**ART5 Ecto-ADP-ribosyltransferase 5 in Homo sapiens**

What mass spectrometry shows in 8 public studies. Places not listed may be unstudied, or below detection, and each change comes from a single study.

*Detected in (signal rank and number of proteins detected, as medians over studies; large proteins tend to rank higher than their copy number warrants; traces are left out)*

sperm — #3700 of 6800 (2 studies, 1900 to 5400)
induced pluripotent stem cells — #5400 of 7900 (1 study)
embryoid bodies — #6200 of 8900 (1 study)
iPSC-derived cardiomyocytes — #7200 of 11000 (1 study)

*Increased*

embryoid body differentiation vs undifferentiated stem cells — embryoid bodies differentiated from human HS980 embryonic stem cells vs human HS980 embryonic stem cells — 2.2-fold (n=3)
chronic heat stress 39 °C for 1 day vs 37 °C, wild type — human HEK293T cells — 2-fold (n=3)
chronic heat stress 39 °C for 4 days vs 37 °C, wild type — human HEK293T cells — 7.1-fold (n=3)
chronic heat stress 39 °C for 4 days vs 37 °C, Hsp90α knockout — human HEK293T cells — 1.6-fold (n=3)
chronic heat stress 39 °C for 4 days vs 37 °C, Hsp90β knockout — human HEK293T cells — 3.2-fold (n=3)
RMC-7977 (168 h) vs DMSO — human PANC-1 pancreatic cancer cells — quantified only in RASi 168 h (n=3)

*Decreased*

day 8 vs day 0 of neuronal differentiation — H9 human embryonic stem cells differentiating into induced neurons by NGN2 induction — 1.4-fold (n=2)
day 10 vs day 0 of neuronal differentiation — H9 human embryonic stem cells differentiating into induced neurons by NGN2 induction — 1.7-fold (n=2)
day 12 vs day 0 of neuronal differentiation — H9 human embryonic stem cells differentiating into induced neurons by NGN2 induction — 1.8-fold (n=2)